Chaetomium thermophilum CTHT_0007360 – 60S ribosomal protein L26-like protein

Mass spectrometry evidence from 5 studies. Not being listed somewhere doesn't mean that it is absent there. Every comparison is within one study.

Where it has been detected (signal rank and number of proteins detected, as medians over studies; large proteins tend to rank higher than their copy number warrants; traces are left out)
  cultured cells; no. 19 of 5000 (1 study)
  mycelium; no. 910 of 3700 (1 study)

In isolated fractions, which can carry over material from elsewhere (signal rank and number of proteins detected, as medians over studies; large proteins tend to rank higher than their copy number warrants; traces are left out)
  cultured cells, high-molecular-weight SEC fractions; no. 41 of 3000 (1 study)

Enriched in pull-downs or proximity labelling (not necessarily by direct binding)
  Naa15 pull-down vs untagged wild-type control [IgG-Sepharose TAP pull-outs from mycelium of Chaetomium thermophilum]: 3.2-fold (n=3)
  SND3-TwinStrep/CCDC47-FLAG pull-down vs wild-type control pull-down [anti-FLAG pull-downs from Chaetomium thermophilum membranes]: 5.4-fold (n=4)
  SND3-TwinStrep/CCDC47-FLAG pull-down vs wild-type control pull-down, both in the ribosome-pellet fraction [ribosome-pellet fraction of anti-FLAG pull-downs from Chaetomium thermophilum membranes]: 4.9-fold (n=4)